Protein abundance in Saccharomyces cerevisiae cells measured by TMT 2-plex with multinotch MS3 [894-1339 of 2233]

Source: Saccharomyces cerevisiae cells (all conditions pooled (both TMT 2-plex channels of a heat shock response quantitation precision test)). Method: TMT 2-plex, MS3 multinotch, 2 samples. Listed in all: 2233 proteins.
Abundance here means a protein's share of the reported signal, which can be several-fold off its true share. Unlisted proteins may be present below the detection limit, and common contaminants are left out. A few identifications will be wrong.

rank	gene	protein	share (ppm)
894	GIM3	Prefoldin subunit 4	240
895	MRN1	RNA-binding protein MRN1	240
896	FSH1	Family of serine hydrolases 1	240
897	PRS5	Ribose-phosphate pyrophosphokinase 5	240
898	IML2	Inclusion body clearance protein IML2	240
899	GNP1	High-affinity glutamine permease	240
900	YOL057W	Probable dipeptidyl peptidase 3	240
901	YIP3	Prenylated Rab acceptor 1	240
902	RIB4	6,7-dimethyl-8-ribityllumazine synthase	240
903	CRH1	Congo red hypersensitive protein 1	240
904	ALG9	Alpha-1,2-mannosyltransferase ALG9	240
905	NUP1	Nucleoporin NUP1	240
906	SSH1	Sec sixty-one protein homolog	240
907	TFG1	Transcription initiation factor IIF subunit alpha	240
908	YDL086W	Putative carboxymethylenebutenolidase	240
909	ELP2	Elongator complex protein 2	240
910	SPN1	Transcription factor SPN1	240
911	YCR090C	UPF0587 protein YCR090C	240
912	VPS74	Vacuolar protein sorting-associated protein 74	230
913	SNC2	Synaptobrevin homolog 2	230
914	SDS22	Protein phosphatase 1 regulatory subunit SDS22	230
915	CCP1	Cytochrome c peroxidase, mitochondrial	230
916	NUP159	Nucleoporin NUP159	230
917	TCB2	Tricalbin-2	230
918	HBT1	Protein HBT1	230
919	GLC7	Serine/threonine-protein phosphatase PP1-2	230
920	RBK1	Ribokinase	230
921	END3	Actin cytoskeleton-regulatory complex protein END3	230
922	RPF2	Ribosome biogenesis protein RPF2	230
923	ETT1	Enhancer of translation termination 1	230
924	UFD2	E4 ubiquitin-protein ligase UFD2	230
925	CAP1	F-actin-capping protein subunit alpha	230
926	VMA6	V-type proton ATPase subunit d	230
927	SAM1	S-adenosylmethionine synthase 1	230
928	RSA3	Ribosome assembly protein 3	230
929	NOP53	Ribosome biogenesis protein NOP53	230
930	CDS1	Phosphatidate cytidylyltransferase	230
931	FET5	Iron transport multicopper oxidase FET5	230
932	YBR085C-A	Uncharacterized protein YBR085C-A	230
933	YNL108C	Uncharacterized protein YNL108C	230
934	TIF6	Eukaryotic translation initiation factor 6	230
935	CSE1	Importin alpha re-exporter	230
936	CWH41	Mannosyl-oligosaccharide glucosidase	220
937	YPT6	GTP-binding protein YPT6	220
938	STT3	Dolichyl-diphosphooligosaccharide--protein glycosyltransferase subunit STT3	220
939	OSH7	Oxysterol-binding protein homolog 7	220
940	HIS5	Histidinol-phosphate aminotransferase	220
941	GCD1	Translation initiation factor eIF2B subunit gamma	220
942	DPH5	Diphthine methyl ester synthase	220
943	RQC2	Ribosome quality control complex subunit 2	220
944	YRA2	RNA annealing protein YRA2	220
945	YCF1	Metal resistance protein YCF1	220
946	IMH1	Golgin IMH1	220
947	RTF1	RNA polymerase-associated protein RTF1	220
948	KEL2	Kelch repeat-containing protein 2	220
949	YRB2	Ran-specific GTPase-activating protein 2	220
950	LSC2	Succinate--CoA ligase [ADP-forming] subunit beta, mitochondrial	220
951	RPB11	DNA-directed RNA polymerase II subunit RPB11	220
952	HEK2	Heterogeneous nuclear rnp K-like protein 2	220
953	NUP60	Nucleoporin NUP60	220
954	MEX67	mRNA export factor MEX67	220
955	GCV2	Glycine dehydrogenase (decarboxylating), mitochondrial	220
956	NOT3	General negative regulator of transcription subunit 3	220
957	KGD2	Dihydrolipoyllysine-residue succinyltransferase component of 2-oxoglutarate dehydrogenase complex, mitochondrial	220
958	ERG8	Phosphomevalonate kinase	220
959	CYC8	General transcriptional corepressor CYC8	220
960	RRP45	Exosome complex component RRP45	220
961	PUF3	mRNA-binding protein PUF3	220
962	SER2	Phosphoserine phosphatase	220
963	VPS13	Intermembrane lipid transfer protein VPS13	220
964	YKL033W-A	Probable pseudouridine-5'-phosphatase YKL033W-A	220
965	KEL1	Kelch repeat-containing protein 1	220
966	RCN2	Regulator of calcineurin 2	220
967	TMA17	Translation machinery-associated protein 17	210
968	TIM13	Mitochondrial import inner membrane translocase subunit TIM13	210
969	CMK2	Calcium/calmodulin-dependent protein kinase II	210
970	LSM7	LSM complex subunit LSM7	210
971	PIN4	RNA-binding protein PIN4	210
972	SCD6	Protein SCD6	210
973	CET1	mRNA-capping enzyme subunit beta	210
974	ECM16	Probable ATP-dependent RNA helicase DHR1	210
975	PRS4	Ribose-phosphate pyrophosphokinase 4	210
976	LSB1	LAS seventeen-binding protein 1	210
977	ACO2	Homocitrate dehydratase, mitochondrial	210
978	GAS3	Probable 1,3-beta-glucanosyltransferase GAS3	210
979	PRE4	Proteasome subunit beta type-7	210
980	VPS75	Vacuolar protein sorting-associated protein 75	210
981	UBC13	Ubiquitin-conjugating enzyme E2 13	210
982	AIM2	Protein AIM2	210
983	NNR2	ATP-dependent (S)-NAD(P)H-hydrate dehydratase	210
984	BDH1	(R,R)-butanediol dehydrogenase	210
985	APL2	AP-1 complex subunit beta-1	210
986	NFU1	NifU-like protein, mitochondrial	210
987	PFD1	Prefoldin subunit 1	210
988	CHS5	Chitin biosynthesis protein CHS5	210
989	AIM17	Probable oxidoreductase AIM17	210
990	PCM1	Phosphoacetylglucosamine mutase	210
991	AVL9	Late secretory pathway protein AVL9	200
992	CNA1	Serine/threonine-protein phosphatase 2B catalytic subunit A1	200
993	TPA1	Prolyl 3,4-dihydroxylase TPA1	200
994	MEU1	S-methyl-5'-thioadenosine phosphorylase	200
995	NHP2	H/ACA ribonucleoprotein complex subunit NHP2	200
996	TMA108	Protein TMA108	200
997	UTP8	U3 small nucleolar RNA-associated protein 8	200
998	PRC1	Carboxypeptidase Y	200
999	YOR131C	Uncharacterized hydrolase YOR131C	200
1000	LSO2	Protein LSO2	200
1001	SHS1	Seventh homolog of septin 1	200
1002	EMG1	Ribosomal RNA small subunit methyltransferase NEP1	200
1003	DOT5	Peroxiredoxin DOT5	200
1004	NAB2	Nuclear polyadenylated RNA-binding protein NAB2	200
1005	SEC72	Translocation protein SEC72	200
1006	YLR413W	Cell membrane protein YLR413W	200
1007	PDR17	Phosphatidylinositol transfer protein PDR17	200
1008	KTR4	Probable mannosyltransferase KTR4	200
1009	SAS10	Something about silencing protein 10	200
1010	SMI1	Cell wall assembly regulator SMI1	200
1011	YMR196W	Uncharacterized protein YMR196W	200
1012	PLP2	Phosducin-like protein 2	200
1013	TFG2	Transcription initiation factor IIF subunit beta	200
1014	CYM1	Presequence protease, mitochondrial	200
1015	UTP14	U3 small nucleolar RNA-associated protein 14	200
1016	HXT2	High-affinity glucose transporter HXT2	200
1017	TRM2	tRNA (uracil(54)-C(5))-methyltransferase	200
1018	YJL055W	LOG family protein YJL055W	200
1019	RRP43	Exosome complex component RRP43	200
1020	YET3	Endoplasmic reticulum transmembrane protein 3	190
1021	AYR1	NADPH-dependent 1-acyldihydroxyacetone phosphate reductase	190
1022	RAP1	DNA-binding protein RAP1	190
1023	NOT5	General negative regulator of transcription subunit 5	190
1024	RGD1	RHO GTPase-activating protein RGD1	190
1025	RIX1	Pre-rRNA-processing protein RIX1	190
1026	PYC2	Pyruvate carboxylase 2	190
1027	YMR074C	Uncharacterized protein YMR074C	190
1028	GIR2	Protein GIR2	190
1029	BFR2	Protein BFR2	190
1030	ATG27	Autophagy-related protein 27	190
1031	DDP1	Diphosphoinositol polyphosphate phosphohydrolase DDP1	190
1032	UTR2	Congo red hypersensitive protein 2	190
1033	NPL4	Nuclear protein localization protein 4	190
1034	PMT4	Dolichyl-phosphate-mannose--protein mannosyltransferase 4	190
1035	MDM38	Mitochondrial distribution and morphology protein 38	190
1036	NOP15	Ribosome biogenesis protein 15	190
1037	DUT1	Deoxyuridine 5'-triphosphate nucleotidohydrolase	190
1038	RPA43	DNA-directed RNA polymerase I subunit RPA43	190
1039	LSM6	LSM complex subunit LSM6	190
1040	CMS1	Protein CMS1	190
1041	BCH1	Protein BCH1	180
1042	GPM2	Phosphoglycerate mutase 2	180
1043	RNQ1	[PIN+] prion protein RNQ1	180
1044	RPL33B	Large ribosomal subunit protein eL33B	180
1045	TMA64	Translation machinery-associated protein 64	180
1046	PBY1	Probable tubulin--tyrosine ligase PBY1	180
1047	SSM4	ERAD-associated E3 ubiquitin-protein ligase DOA10	180
1048	MSC1	Meiotic sister chromatid recombination protein 1	180
1049	TIM10	Mitochondrial import inner membrane translocase subunit TIM10	180
1050	ARC19	Actin-related protein 2/3 complex subunit 4	180
1051	GAS5	1,3-beta-glucanosyltransferase GAS5	180
1052	MRD1	Multiple RNA-binding domain-containing protein 1	180
1053	BRE5	UBP3-associated protein BRE5	180
1054	PUS1	tRNA pseudouridine synthase 1	180
1055	TIM23	Mitochondrial import inner membrane translocase subunit TIM23	180
1056	LCB2	Serine palmitoyltransferase 2	180
1057	NOP6	Nucleolar protein 6	180
1058	SOD2	Superoxide dismutase [Mn], mitochondrial	180
1059	ERG2	C-8 sterol isomerase ERG2	180
1060	TFS1	Carboxypeptidase Y inhibitor	180
1061	KRE6	Beta-glucan synthesis-associated protein KRE6	180
1062	PNO1	Pre-rRNA-processing protein PNO1	180
1063	BMS1	Ribosome biogenesis protein BMS1	180
1064	TPM2	Tropomyosin-2	180
1065	RRP17	Ribosomal RNA-processing protein 17	180
1066	SBH2	Protein transport protein SBH2	180
1067	TRM8	tRNA (guanine-N(7)-)-methyltransferase	180
1068	SOP4	Protein SOP4	180
1069	CIS3	Cell wall mannoprotein CIS3	180
1070	SKI3	Superkiller protein 3	180
1071	TUM1	Thiosulfate sulfurtransferase TUM1	180
1072	OLE1	Acyl-CoA desaturase 1	180
1073	MAK21	Ribosome biogenesis protein MAK21	180
1074	DID2	Vacuolar protein-sorting-associated protein 46	180
1075	SLC1	1-acyl-sn-glycerol-3-phosphate acyltransferase	180
1076	RTS1	Serine/threonine-protein phosphatase 2A 56 kDa regulatory subunit delta isoform	180
1077	DPL1	Sphingosine-1-phosphate lyase	180
1078	TAN1	tRNA acetyltransferase TAN1	170
1079	MNN11	Probable alpha-1,6-mannosyltransferase MNN11	170
1080	ARC18	Actin-related protein 2/3 complex subunit 3	170
1081	KTR1	Alpha-1,2 mannosyltransferase KTR1	170
1082	PAN6	Pantoate--beta-alanine ligase	170
1083	MTD1	Methylenetetrahydrofolate dehydrogenase [NAD(+)]	170
1084	NAM7	ATP-dependent helicase NAM7	170
1085	NOP10	H/ACA ribonucleoprotein complex subunit NOP10	170
1086	NAS6	Probable 26S proteasome regulatory subunit p28	170
1087	GSY2	Glycogen [starch] synthase isoform 2	170
1088	BCP1	Protein BCP1	170
1089	NFS1	Cysteine desulfurase, mitochondrial	170
1090	CSL4	Exosome complex component CSL4	170
1091	RPA49	DNA-directed RNA polymerase I subunit RPA49	170
1092	YLH47	LETM1 domain-containing protein YLH47, mitochondrial	170
1093	PTH2	Peptidyl-tRNA hydrolase 2	170
1094	TOP2	DNA topoisomerase 2	170
1095	SUB1	RNA polymerase II transcriptional coactivator SUB1	170
1096	FMP41	Oxaloacetate tautomerase FMP41, mitochondrial	170
1097	PBP1	PAB1-binding protein 1	170
1098	YCR051W	Ankyrin repeat-containing protein YCR051W	170
1099	IMP4	U3 small nucleolar ribonucleoprotein protein IMP4	170
1100	MDG1	Signal transduction protein MDG1	170
1101	PLB1	Lysophospholipase 1	170
1102	RFC1	Replication factor C subunit 1	170
1103	AKR1	Palmitoyltransferase AKR1	160
1104	RRP7	Ribosomal RNA-processing protein 7	160
1105	PUS4	tRNA pseudouridine synthase 4	160
1106	BNA6	Nicotinate-nucleotide pyrophosphorylase [carboxylating]	160
1107	BNA3	Probable kynurenine--oxoglutarate transaminase BNA3	160
1108	NDC80	Kinetochore protein NDC80	160
1109	RPC10	DNA-directed RNA polymerases I, II, and III subunit RPABC4	160
1110	GCD7	Translation initiation factor eIF2B subunit beta	160
1111	PPX1	Polyphosphatase	160
1112	SPA2	Protein SPA2	160
1113	UTP22	U3 small nucleolar RNA-associated protein 22	160
1114	ARE2	Sterol O-acyltransferase 2	160
1115	ISW2	ISWI chromatin-remodeling complex ATPase ISW2	160
1116	PBA1	Proteasome chaperone 1	160
1117	CYB5	Cytochrome b5	160
1118	RPL37B	Large ribosomal subunit protein eL37B	160
1119	TOS1	Probable circularly permuted 1,3-beta-glucanase TOS1	160
1120	IFA38	Very-long-chain 3-oxoacyl-CoA reductase	160
1121	SVL3	Styryl dye vacuolar localization protein 3	160
1122	GCV3	Glycine cleavage system H protein, mitochondrial	160
1123	MAK16	Protein MAK16	160
1124	UBA2	Ubiquitin-activating enzyme E1-like	160
1125	HGH1	Protein HGH1	160
1126	CDC10	Cell division control protein 10	160
1127	TAF5	SAGA complex/transcription factor TFIID complex subunit TAF5	160
1128	DOG1/DOG2	2-deoxyglucose-6-phosphate phosphatase 1	160
1129	RPC82	DNA-directed RNA polymerase III subunit RPC3	160
1130	TCB1	Tricalbin-1	160
1131	PAP1	Poly(A) polymerase	160
1132	FRA1	Putative Xaa-Pro aminopeptidase FRA1	160
1133	UBC4/UBC5	Ubiquitin-conjugating enzyme E2 4	160
1134	CMP2	Serine/threonine-protein phosphatase 2B catalytic subunit A2	160
1135	PHB1	Prohibitin-1	160
1136	ENP2	Ribosome biogenesis protein ENP2	160
1137	HMG1	3-hydroxy-3-methylglutaryl-coenzyme A reductase 1	160
1138	MXR1	Peptide methionine sulfoxide reductase	160
1139	BIK1	Nuclear fusion protein BIK1	160
1140	GTS1	Protein GTS1	160
1141	RPB8	DNA-directed RNA polymerases I, II, and III subunit RPABC3	160
1142	YIM1	Protein YIM1	160
1143	GCD14	tRNA (adenine(58)-N(1))-methyltransferase catalytic subunit TRM61	160
1144	HXT1	Low-affinity glucose transporter HXT1	160
1145	GAD1	Glutamate decarboxylase	160
1146	YML131W	Uncharacterized membrane protein YML131W	160
1147	HBN1	Putative nitroreductase HBN1	160
1148	ERO1	Endoplasmic oxidoreductin-1	150
1149	RIM1	Single-stranded DNA-binding protein RIM1, mitochondrial	150
1150	CCW14	Covalently-linked cell wall protein 14	150
1151	BRO1	Vacuolar-sorting protein BRO1	150
1152	MRS6	Rab proteins geranylgeranyltransferase component A	150
1153	YJU3	Monoglyceride lipase	150
1154	CNB1	Calcineurin subunit B	150
1155	YHR138C	Uncharacterized protein YHR138C	150
1156	ENT2	Epsin-2	150
1157	PRX1	Peroxiredoxin PRX1, mitochondrial	150
1158	GCN3	Translation initiation factor eIF2B subunit alpha	150
1159	NOP9	Nucleolar protein 9	150
1160	ERG12	Mevalonate kinase	150
1161	MCD4	GPI ethanolamine phosphate transferase 1	150
1162	SRB4	Mediator of RNA polymerase II transcription subunit 17	150
1163	SEC16	COPII coat assembly protein SEC16	150
1164	ADH5	Alcohol dehydrogenase 5	150
1165	SNU13	13 kDa ribonucleoprotein-associated protein	150
1166	GGA1	ADP-ribosylation factor-binding protein GGA1	150
1167	SQT1	Ribosome assembly protein SQT1	150
1168	EMC2	ER membrane protein complex subunit 2	150
1169	EMW1	Essential for maintenance of the cell wall protein 1	150
1170	ARF2	ADP-ribosylation factor 2	150
1171	RRP4	Exosome complex component RRP4	150
1172	HAT2	Histone acetyltransferase type B subunit 2	150
1173	TOM22	Mitochondrial import receptor subunit TOM22	150
1174	RFC3	Replication factor C subunit 3	150
1175	RUD3	GRIP domain-containing protein RUD3	150
1176	ELF1	Transcription elongation factor 1	150
1177	RLP24	Ribosome biogenesis protein RLP24	150
1178	HFD1	Fatty aldehyde dehydrogenase HFD1	150
1179	YBR053C	Uncharacterized protein YBR053C	150
1180	DNM1	Dynamin-related protein DNM1	150
1181	ADE8	Phosphoribosylglycinamide formyltransferase	150
1182	PSG1	PMA1 stabilization in the Golgi protein 1	150
1183	TY1B-BL/TY1B-MR1	Transposon Ty1-BL Gag-Pol polyprotein	150
1184	PUP3	Proteasome subunit beta type-3	150
1185	SEH1	Nucleoporin SEH1	150
1186	ACB1	Acyl-CoA-binding protein	150
1187	HEM15	Ferrochelatase, mitochondrial	150
1188	YCR087C-A	UPF0743 protein YCR087C-A	150
1189	YML079W	Uncharacterized protein YML079W	150
1190	MPD2	Protein disulfide isomerase MPD2	150
1191	GTB1	Glucosidase 2 subunit beta	150
1192	ARP4	Actin-related protein 4	150
1193	SNF4	5'-AMP-activated protein kinase subunit gamma	150
1194	DRE2	Fe-S cluster assembly protein DRE2	150
1195	AIM29	Altered inheritance rate of mitochondria protein 29	150
1196	NRD1	Protein NRD1	150
1197	YET1	Endoplasmic reticulum transmembrane protein 1	150
1198	GDB1	Glycogen debranching enzyme	150
1199	TAF10	SAGA complex/transcription factor TFIID complex subunit TAF10	140
1200	UBC9	SUMO-conjugating enzyme UBC9	140
1201	LSM4	LSM complex subunit LSM4	140
1202	YPR172W	Pyridoxamine 5'-phosphate oxidase homolog	140
1203	LYS21	Homocitrate synthase, mitochondrial	140
1204	PDC5	Pyruvate decarboxylase isozyme 2	140
1205	RSA4	Ribosome assembly protein 4	140
1206	ABF1	ARS-binding factor 1	140
1207	FSF1	Sideroflexin FSF1	140
1208	FAT1	Very long-chain fatty acid transport protein	140
1209	DOS2	Protein DOS2	140
1210	TIF4632	Eukaryotic initiation factor 4F subunit p130	140
1211	UBX4	UBX domain-containing protein 4	140
1212	YBR056W	Uncharacterized glycosyl hydrolase YBR056W	140
1213	SNF7	Vacuolar-sorting protein SNF7	140
1214	PUT2	Delta-1-pyrroline-5-carboxylate dehydrogenase, mitochondrial	140
1215	SDO1	Ribosome maturation protein SDO1	140
1216	UBP1	Ubiquitin carboxyl-terminal hydrolase 1	140
1217	APN1	Apurinic-apyrimidinic endonuclease 1	140
1218	LEC1	PX domain-containing protein LEC1	140
1219	HEM3	Porphobilinogen deaminase	140
1220	GPI17	GPI transamidase component GPI17	140
1221	ALB1	Ribosome biogenesis protein ALB1	140
1222	WWM1	WW domain-containing protein WWM1	140
1223	GNA1	Glucosamine 6-phosphate N-acetyltransferase	140
1224	HBS1	Elongation factor 1 alpha-like protein	140
1225	STH1	Nuclear protein STH1/NPS1	140
1226	YNL208W	Uncharacterized protein YNL208W	140
1227	ADP1	Probable ATP-dependent permease	140
1228	AIM21	Altered inheritance of mitochondria protein 21	140
1229	BNA1	3-hydroxyanthranilate 3,4-dioxygenase	140
1230	MSH2	DNA mismatch repair protein MSH2	140
1231	PYK2	Pyruvate kinase 2	140
1232	HRD3	ERAD-associated E3 ubiquitin-protein ligase component HRD3	140
1233	VAC14	Vacuole morphology and inheritance protein 14	140
1234	ELP3	Elongator complex protein 3	140
1235	IMD2	Inosine-5'-monophosphate dehydrogenase 2	140
1236	EXP1	ER export of PMA1 protein 1	140
1237	REI1	Cytoplasmic 60S subunit biogenesis factor REI1	130
1238	DIG1	Down-regulator of invasive growth 1	130
1239	KRE5	Killer toxin-resistance protein 5	130
1240	MIC19	MICOS complex subunit MIC19	130
1241	YOR1	Oligomycin resistance ATP-dependent permease YOR1	130
1242	SYH1	SMY2 homolog 2	130
1243	STE23	A-factor-processing enzyme	130
1244	PEX19	Peroxisomal membrane protein import receptor PEX19	130
1245	DSK2	Ubiquitin domain-containing protein DSK2	130
1246	CDC42	Cell division control protein 42	130
1247	STV1	V-type proton ATPase subunit a, Golgi isoform	130
1248	ACL4	Assembly chaperone of RPL4	130
1249	SSB1	Ribosome-associated molecular chaperone SSB1	130
1250	CBC2	Nuclear cap-binding protein subunit 2	130
1251	EXG1	Glucan 1,3-beta-glucosidase I/II	130
1252	RLP7	Ribosome biogenesis protein RLP7	130
1253	ENT1	Epsin-1	130
1254	NHP6B	Non-histone chromosomal protein 6B	130
1255	HHT1	Histone H3	130
1256	HOC1	Putative glycosyltransferase HOC1	130
1257	LSM1	LSM1-LSM7 complex subunit LSM1	130
1258	LOC1	60S ribosomal subunit assembly/export protein LOC1	130
1259	RBD2	Rhomboid-type serine protease 2	130
1260	LSM5	LSM complex subunit LSM5	130
1261	MIA40	Mitochondrial intermembrane space import and assembly protein 40	130
1262	PAF1	RNA polymerase II-associated protein 1	130
1263	KEX1	Pheromone-processing carboxypeptidase KEX1	130
1264	AMS1	Alpha-mannosidase	130
1265	BNI5	Bud neck protein 5	130
1266	MAM3	Protein MAM3	130
1267	UBP2	Ubiquitin carboxyl-terminal hydrolase 2	130
1268	BUD20	Bud site selection protein 20	130
1269	YKE2	Prefoldin subunit 6	130
1270	RRP9	Ribosomal RNA-processing protein 9	130
1271	BLM10	Proteasome activator BLM10	130
1272	EMC4	ER membrane protein complex subunit 4	130
1273	PTK2	Serine/threonine-protein kinase PTK2/STK2	130
1274	LSM12	Protein LSM12	130
1275	RPA34	DNA-directed RNA polymerase I subunit RPA34	130
1276	PHO3	Constitutive acid phosphatase	130
1277	HSF1	Heat shock transcription factor	130
1278	EPS1	ER-retained PMA1-suppressing protein 1	130
1279	NUP145	Nucleoporin NUP145	130
1280	CDC55	Protein phosphatase PP2A regulatory subunit B	120
1281	RPL26A	Large ribosomal subunit protein uL24A	120
1282	TRM44	tRNA (uracil-O(2)-)-methyltransferase	120
1283	URE2	Transcriptional regulator URE2	120
1284	RPL22B	Large ribosomal subunit protein eL22B	120
1285	ARO10	Transaminated amino acid decarboxylase	120
1286	BZZ1	Protein BZZ1	120
1287	SSS1	Protein transport protein SSS1	120
1288	TED1	Protein TED1	120
1289	PFY1	Profilin	120
1290	SEC66	Translocation protein SEC66	120
1291	PMU1	Probable phosphoglycerate mutase PMU1	120
1292	SOL1	6-phosphogluconolactonase-like protein 1	120
1293	PLB2	Lysophospholipase 2	120
1294	EXG2	Glucan 1,3-beta-glucosidase 2	120
1295	URB1	Nucleolar pre-ribosomal-associated protein 1	120
1296	YKL100C	Probable intramembrane protease YKL100C	120
1297	RPL15B	Large ribosomal subunit protein eL15B	120
1298	ARO9	Aromatic amino acid aminotransferase 2	120
1299	SWH1	Oxysterol-binding protein homolog 1	120
1300	ISW1	ISWI chromatin-remodeling complex ATPase ISW1	120
1301	MAK5	ATP-dependent RNA helicase MAK5	120
1302	CWH43	Protein CWH43	120
1303	BRR2	Pre-mRNA-splicing helicase BRR2	120
1304	SLT2	Mitogen-activated protein kinase SLT2/MPK1	120
1305	ELO2	Fatty acid elongase 2	120
1306	HIS6	1-(5-phosphoribosyl)-5-[(5-phosphoribosylamino)methylideneamino] imidazole-4-carboxamide isomerase	120
1307	PGA2	Processing of GAS1 and ALP protein 2	120
1308	YPR127W	Putative pyridoxal reductase	120
1309	HEL2	E3 ubiquitin-protein ligase HEL2	120
1310	UTP25	U3 small nucleolar RNA-associated protein 25	120
1311	BUR6	Negative cofactor 2 complex subunit alpha	120
1312	DRS1	ATP-dependent RNA helicase DRS1	120
1313	PWP2	Periodic tryptophan protein 2	120
1314	NUP100	Nucleoporin NUP100/NSP100	120
1315	SMB1	Small nuclear ribonucleoprotein-associated protein B	120
1316	OSM1	Fumarate reductase 2	120
1317	UBX7	UBX domain-containing protein 7	120
1318	BNA5	Kynureninase	120
1319	YGR111W	Uncharacterized protein YGR111W	120
1320	IRC24	Benzil reductase ((S)-benzoin forming) IRC24	120
1321	PAL1	Protein PAL1	120
1322	PTC3	Protein phosphatase 2C homolog 3	120
1323	CDC21	Thymidylate synthase	120
1324	KTR3	Probable mannosyltransferase KTR3	120
1325	SCW4	Probable family 17 glucosidase SCW4	120
1326	TOH1	Probable circularly permuted 1,3-beta-glucanase YJL171C	120
1327	YJR142W	Uncharacterized protein YJR142W	120
1328	TMA16	Translation machinery-associated protein 16	110
1329	UBP7	Ubiquitin carboxyl-terminal hydrolase 7	110
1330	MSP1	Outer mitochondrial transmembrane helix translocase	110
1331	FAR8	Factor arrest protein 8	110
1332	UTP21	U3 small nucleolar RNA-associated protein 21	110
1333	TWF1	Twinfilin-1	110
1334	ERG28	Ergosterol biosynthetic protein 28	110
1335	FSH3	Family of serine hydrolases 3	110
1336	RPF1	Ribosome production factor 1	110
1337	SUA7	Transcription initiation factor IIB	110
1338	VID27	Vacuolar import and degradation protein 27	110
1339	CAB2	Phosphopantothenate--cysteine ligase CAB2	110